## SLC2A14 (Solute carrier family 2, facilitated glucose transporter member 14), Homo sapiens [Q8TDB8]

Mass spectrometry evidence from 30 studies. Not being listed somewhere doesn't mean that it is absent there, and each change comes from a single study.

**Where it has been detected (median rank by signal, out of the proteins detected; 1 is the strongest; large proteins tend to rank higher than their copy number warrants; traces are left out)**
sperm	no. 160 of 2600 (7 studies, 36 to 1300)
ACH-3P cells	no. 200 of 2600 (1 study)
testis	no. 980 of 5700 (1 study)
uterine fluid	no. 1000 of 2400 (1 study)
3D bone model	no. 1300 of 3300 (1 study)
semen	no. 1100 of 1800 (1 study)
infected red blood cells (Plasmodium falciparum with Homo sapiens)	no. 1200 of 1900 (1 study)
urinary bladder	no. 1900 of 4600 (1 study)
craniopharyngioma	no. 2100 of 3600 (1 study)
Capan-2 cells	no. 2800 of 4900 (1 study)
HFF cells infected with parasites (Toxoplasma gondii with Homo sapiens)	no. 2700 of 4000 (1 study)
HPNE cells	no. 3100 of 4900 (1 study)
HFFF-TERT fibroblasts (Homo sapiens with human cytomegalovirus)	no. 3600 of 5800 (1 study)
osteoblasts	no. 4200 of 7100 (1 study)
MDA-MB-231 cells	no. 3900 of 5700 (1 study)

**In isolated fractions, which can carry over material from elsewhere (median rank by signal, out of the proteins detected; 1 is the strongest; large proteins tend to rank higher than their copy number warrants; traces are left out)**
K562 cells, lysosomes	no. 620 of 3700 (1 study)
HIPEC cells, extracellular vesicles (Homo sapiens with Human betaherpesvirus 5)	no. 520 of 2300 (1 study)
HIPEC cells, extracellular vesicles	no. 530 of 2200 (1 study)
middle frontal gyrus, membranes	no. 480 of 1700 (1 study)

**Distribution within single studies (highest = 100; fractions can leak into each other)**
MDA-MB-231 cells 100, BT-549 cells 22, SUM185PE cells 14, MDA-MB-453 cells 13, down to HCC2157 cells 10

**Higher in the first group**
human A549 lung epithelial cells carrying an ISG15-promoter Renilla reporter (AIR cells) | IFN-beta deltaS13 10x vs mock | 1.5× (n=3)
human Hap1 cells | chloroquine vs untreated, both DDI2 knockout | 1.7× (n=2)
lysosomes isolated by Lyso-IP from human K562 CRISPRi cells (total lysosomal extract) | MYLIP knockdown vs non-targeting control | 1.5× (n=3)
lysosomes isolated by Lyso-IP from human K562 CRISPRi cells (total lysosomal extract) | ATP6V1E1 knockdown vs non-targeting control | 2.2× (n=3)
human MDA-MB-231 breast cancer cells | CD44 siRNA knockdown vs control | 1.9× (n=3)
human NB1 neuroblastoma cells | ALKAL2 (24 h) vs untreated | 2.9× (n=2)
PMA-differentiated human THP-1 macrophages | MVA infection (12 h) vs mock-infected (12 h) | 1.7× (n=2)
PMA-differentiated human THP-1 macrophages | MVA infection with cytosine arabinoside (12 h) vs mock-infected (12 h) | 1.6× (n=2)

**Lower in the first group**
human NB1 neuroblastoma cells | ALKAL2 with lorlatinib vs ALKAL2 alone, 24 h | 2.6× (n=2)

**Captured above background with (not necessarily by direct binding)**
immunoprecipitates from human induced pluripotent stem cells | anti-G9a pull-down vs control IgG pull-down | quantified only in G9a IP (n=3, technical repeats)